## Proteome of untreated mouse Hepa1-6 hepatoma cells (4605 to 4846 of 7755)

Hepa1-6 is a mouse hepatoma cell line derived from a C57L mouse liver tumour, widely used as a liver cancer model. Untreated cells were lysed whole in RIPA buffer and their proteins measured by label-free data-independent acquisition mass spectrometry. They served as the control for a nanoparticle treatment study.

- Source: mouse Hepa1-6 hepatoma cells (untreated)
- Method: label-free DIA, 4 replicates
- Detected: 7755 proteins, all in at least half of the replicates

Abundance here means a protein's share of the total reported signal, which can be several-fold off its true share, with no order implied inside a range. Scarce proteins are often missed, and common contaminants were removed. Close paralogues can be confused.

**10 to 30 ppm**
Gene	Description
Acap2	Arf-GAP with coiled-coil, ANK repeat and PH domain-containing protein 2
Acbd6	Acyl-CoA-binding domain-containing protein 6
Acot1	Acyl-coenzyme A thioesterase 1
Adam9	Disintegrin and metalloproteinase domain-containing protein 9
Afg2b	ATPase family gene 2 protein homolog B
Airim	AFG2-interacting ribosome maturation factor
Aldh1l2	Mitochondrial 10-formyltetrahydrofolate dehydrogenase
Aldob	Fructose-bisphosphate aldolase B
Ankrd13a	Ankyrin repeat domain-containing protein 13A
Ano10	Anoctamin-10
Apba3	Amyloid-beta A4 precursor protein-binding family A member 3
Arhgap5	Rho GTPase-activating protein 5
Asxl1	Polycomb group protein ASXL1
Atp2c1	Calcium-transporting ATPase type 2C member 1
Atxn3	Ataxin-3
Axl	Tyrosine-protein kinase receptor UFO
B4galnt1	Beta-1,4 N-acetylgalactosaminyltransferase 1
Bcr	Breakpoint cluster region protein
Bloc1s3	Biogenesis of lysosome-related organelles complex 1 subunit 3
Bod1l	Biorientation of chromosomes in cell division protein 1-like 1
Bud23	18S rRNA (guanine-N(7))-methyltransferase
C1galt1	Glycoprotein-N-acetylgalactosamine 3-beta-galactosyltransferase 1
C1s1	Complement C1s-1 subcomponent
Card19	Caspase recruitment domain-containing protein 19
Castor2	Cytosolic arginine sensor for mTORC1 subunit 2
Ccdc137	Coiled-coil domain-containing protein 137
Ccdc51	Mitochondrial potassium channel
Ccdc91	Coiled-coil domain-containing protein 91
Ccn2	CCN family member 2
Cd9	CD9 antigen
Cdc42bpg	Serine/threonine-protein kinase MRCK gamma
Cdkn2aip	CDKN2A-interacting protein
Cdyl	Chromodomain Y-like protein
Chek1	Serine/threonine-protein kinase Chk1
Chmp2b	Charged multivesicular body protein 2b
Ciao2a	Cytosolic iron-sulfur assembly component 2A
Cic	Protein capicua homolog
Cldn3	Claudin-3
Clptm1l	Lipid scramblase CLPTM1L
Cmip	C-Maf-inducing protein
Cnot10	CCR4-NOT transcription complex subunit 10
Cnot4	CCR4-NOT transcription complex subunit 4
Cog5	Conserved oligomeric Golgi complex subunit 5
Col4a1	Collagen alpha-1(IV) chain
Coq6	Ubiquinone biosynthesis monooxygenase COQ6, mitochondrial
Cpne8	Copine-8
Crat	Carnitine O-acetyltransferase
Crim1	Cysteine-rich motor neuron 1 protein
Ctnnal1	Alpha-catulin
Cyb5r4	Cytochrome b5 reductase 4
Dab2ip	Disabled homolog 2-interacting protein
Dcaf12	DDB1- and CUL4-associated factor 12
Dcp1a	mRNA-decapping enzyme 1A
Dctpp1	dCTP pyrophosphatase 1
Ddx28	Probable ATP-dependent RNA helicase DDX28
Ddx31	ATP-dependent DNA helicase DDX31
Dpf2	Zinc finger protein ubi-d4
Dsg2	Desmoglein-2
Echdc3	Enoyl-CoA hydratase domain-containing protein 3, mitochondrial
Ect2	Protein ECT2
Ei24	Etoposide-induced protein 2.4
Emc6	ER membrane protein complex subunit 6
Eola1	Protein EOLA1
Ephx2	Bifunctional epoxide hydrolase 2
Exoc8	Exocyst complex component 8
Fam83g	Protein FAM83G
Fastkd5	FAST kinase domain-containing protein 5, mitochondrial
Fbxl15	F-box/LRR-repeat protein 15
Fbxo42	F-box only protein 42
Fntb	Protein farnesyltransferase subunit beta
Fra10ac1	Protein FRA10AC1 homolog
Gabpb1	GA-binding protein subunit beta-1
Gfod2	Glucose-fructose oxidoreductase domain-containing protein 2
Gimap9	GTPase IMAP family member 9
Gimd1	GTPase IMAP family member GIMD1
Gmip	GEM-interacting protein
Gmpr2	GMP reductase 2
Gnl3l	Guanine nucleotide-binding protein-like 3-like protein
Golga5	Golgin subfamily A member 5
Golph3l	Golgi phosphoprotein 3-like
Gpat4	Glycerol-3-phosphate acyltransferase 4
Gpatch1	G patch domain-containing protein 1
Gtf2h5	General transcription factor IIH subunit 5
Hdac3	Histone deacetylase 3
Hdac4	Histone deacetylase 4
Hmbs	Porphobilinogen deaminase
Hmg20a	High mobility group protein 20A
Hmgn1	Non-histone chromosomal protein HMG-14
Hpdl	4-hydroxyphenylpyruvate dioxygenase-like protein
Hpf1	Histone PARylation factor 1
Hspa1l	Heat shock 70 kDa protein 1-like
Iba57	Iron-sulfur cluster assembly factor IBA57, mitochondrial
Ift25	Intraflagellar transport protein 25 homolog
Ino80c	INO80 complex subunit C
Inpp5a	Inositol polyphosphate-5-phosphatase A
Irs1	Insulin receptor substrate 1
Ivns1abp	Influenza virus NS1A-binding protein homolog
Jund	Transcription factor JunD
Katnb1	Katanin p80 WD40 repeat-containing subunit B1
Kif13a	Kinesin-like protein KIF13A
Kif22	Kinesin-like protein KIF22
Knl1	Outer kinetochore KNL1 complex subunit KNL1
Leng8	Leukocyte receptor cluster member 8 homolog
Lias	Lipoyl synthase, mitochondrial
Lrp10	Low-density lipoprotein receptor-related protein 10
Lrp5	Low-density lipoprotein receptor-related protein 5
Man1a1	Mannosyl-oligosaccharide 1,2-alpha-mannosidase IA
Mars2	Methionine--tRNA ligase, mitochondrial
Med10	Mediator of RNA polymerase II transcription subunit 10
Med17	Mediator of RNA polymerase II transcription subunit 17
Med18	Mediator of RNA polymerase II transcription subunit 18
Mepce	7SK snRNA methylphosphate capping enzyme
Mical3	[F-actin]-monooxygenase MICAL3
Micall1	MICAL-like protein 1
Mid1	E3 ubiquitin-protein ligase Midline-1
Mocos	Molybdenum cofactor sulfurase
Mrpl20	Large ribosomal subunit protein bL20m
Mrpl30	Large ribosomal subunit protein uL30m
Mtor	Serine/threonine-protein kinase mTOR
Mtr	Methionine synthase
Myo1d	Unconventional myosin-Id
Myo1e	Unconventional myosin-Ie
Nat9	Alpha/beta-tubulin-N-acetyltransferase 9
Nav1	Neuron navigator 1
Nbr1	Next to BRCA1 gene 1 protein
Ndufb7	NADH dehydrogenase [ubiquinone] 1 beta subcomplex subunit 7
Nelfcd	Negative elongation factor D
Nf1	Neurofibromin
Nfatc1	Nuclear factor of activated T-cells, cytoplasmic 1
Nhlrc3	NHL repeat-containing protein 3
Nkiras2	NF-kappa-B inhibitor-interacting Ras-like protein 2
Nrbf2	Nuclear receptor-binding factor 2
Nrcam	Neuronal cell adhesion molecule
Nt5c2	Cytosolic purine 5'-nucleotidase
Nudt19	Acyl-coenzyme A diphosphatase NUDT19
Nup210	Nuclear pore membrane glycoprotein 210
Orai1	Calcium release-activated calcium channel protein 1
Ormdl3	ORM1-like protein 3
Osbpl2	Oxysterol-binding protein-related protein 2
Pan3	PAN2-PAN3 deadenylation complex subunit Pan3
Parl	Presenilin-associated rhomboid-like protein, mitochondrial
Pcm1	Pericentriolar material 1 protein
Pcolce	Procollagen C-endopeptidase enhancer 1
Pde3b	cGMP-inhibited 3',5'-cyclic phosphodiesterase 3B
Pet117	Protein PET117 homolog, mitochondrial
Pex11b	Peroxisomal membrane protein 11B
Phaf1	Phagosome assembly factor 1
Phc2	Polyhomeotic-like protein 2
Phf10	PHD finger protein 10
Plaa	Phospholipase A-2-activating protein
Plch1	1-phosphatidylinositol 4,5-bisphosphate phosphodiesterase eta-1
Pms2	Mismatch repair endonuclease PMS2
Pola1	DNA polymerase alpha catalytic subunit
Polb	DNA polymerase beta
Polr2i	DNA-directed RNA polymerase II subunit RPB9
Polr3f	DNA-directed RNA polymerase III subunit RPC6
Ppp1r10	Serine/threonine-protein phosphatase 1 regulatory subunit 10
Ppp1r12b	Protein phosphatase 1 regulatory subunit 12B
Ppp1r12c	Protein phosphatase 1 regulatory subunit 12C
Ppp1r21	Protein phosphatase 1 regulatory subunit 21
Ppp6r2	Serine/threonine-protein phosphatase 6 regulatory subunit 2
Prox1	Prospero homeobox protein 1
Ptbp2	Polypyrimidine tract-binding protein 2
Pyroxd1	Pyridine nucleotide-disulfide oxidoreductase domain-containing protein 1
Rab17	Ras-related protein Rab-17
Rab43	Ras-related protein Rab-43
Rab4b	Ras-related protein Rab-4B
Rad18	E3 ubiquitin-protein ligase RAD18
Rad9a	Cell cycle checkpoint control protein RAD9A
Rapgef2	Rap guanine nucleotide exchange factor 2
Rbm5	RNA-binding protein 5
Rdh13	Retinol dehydrogenase 13
Retreg2	Reticulophagy regulator 2
Rexo4	RNA exonuclease 4
Rmc1	Regulator of MON1-CCZ1 complex
Rmdn2	Regulator of microtubule dynamics protein 2
Rpp40	Ribonuclease P protein subunit p40
Rtn4ip1	NAD(P)H oxidoreductase RTN4IP1, mitochondrial
Sap30l	Histone deacetylase complex subunit SAP30L
Sars2	Serine--tRNA ligase, mitochondrial
Scarb1	Scavenger receptor class B member 1
Scfd2	Sec1 family domain-containing protein 2
Selenom	Selenoprotein M
Serpinb7	Serpin B7
Serpine1	Plasminogen activator inhibitor 1
Setdb1	Histone-lysine N-methyltransferase SETDB1
Sh2b1	SH2B adapter protein 1
Sh3bp2	SH3 domain-binding protein 2
Shq1	Protein SHQ1 homolog
Slc35a1	CMP-sialic acid transporter
Slc35a3	UDP-N-acetylglucosamine transporter
Slc7a6	Y+L amino acid transporter 2
Slmap	Sarcolemmal membrane-associated protein
Snap29	Synaptosomal-associated protein 29
Sptlc2	Serine palmitoyltransferase 2
Ssna1	Microtubule nucleation factor SSNA1
Stam	Signal transducing adapter molecule 1
Stard4	StAR-related lipid transfer protein 4
Stn1	CST complex subunit STN1
Strip1	Striatin-interacting protein 1
Stx16	Syntaxin-16
Suox	Sulfite oxidase, mitochondrial
Tango2	Transport and Golgi organization 2 homolog
Tasor2	Protein TASOR 2
Tbc1d23	TBC1 domain family member 23
Tefm	Transcription elongation factor, mitochondrial
Terf2ip	Telomeric repeat-binding factor 2-interacting protein 1
Thoc6	THO complex subunit 6 homolog
Tmem209	Transmembrane protein 209
Tmem30a	Cell cycle control protein 50A
Tnfaip1	BTB/POZ domain-containing adapter for CUL3-mediated RhoA degradation protein 2
Tomm5	Mitochondrial import receptor subunit TOM5 homolog
Tor1a	Torsin-1A
Tprkb	EKC/KEOPS complex subunit Tprkb
Trabd	TraB domain-containing protein
Trappc4	Trafficking protein particle complex subunit 4
Trim26	Tripartite motif-containing protein 26
Trpm7	Transient receptor potential cation channel subfamily M member 7
Tspo	Translocator protein
Tsr3	18S rRNA aminocarboxypropyltransferase
Ttc19	Tetratricopeptide repeat protein 19, mitochondrial
Tut7	Terminal uridylyltransferase 7
Txlng	Gamma-taxilin
Ubap1	Ubiquitin-associated protein 1
Ubl7	Ubiquitin-like protein 7
Ubn1	Ubinuclein-1
Ubxn4	UBX domain-containing protein 4
Urah	5-hydroxyisourate hydrolase
Usp16	Ubiquitin carboxyl-terminal hydrolase 16
Vps51	Vacuolar protein sorting-associated protein 51 homolog
Vps53	Vacuolar protein sorting-associated protein 53 homolog
Vti1a	Vesicle transport through interaction with t-SNAREs homolog 1A
Wfs1	Wolframin
Xdh	Xanthine dehydrogenase/oxidase
Ythdc2	3'-5' RNA helicase YTHDC2
Zdhhc21	Palmitoyltransferase ZDHHC21
Zdhhc3	Palmitoyltransferase ZDHHC3
Zdhhc9	Palmitoyltransferase ZDHHC9
Zkscan1	Zinc finger protein with KRAB and SCAN domains 1
Zmym2	Zinc finger MYM-type protein 2
Znf511	Zinc finger protein 511
Znf609	Zinc finger protein 609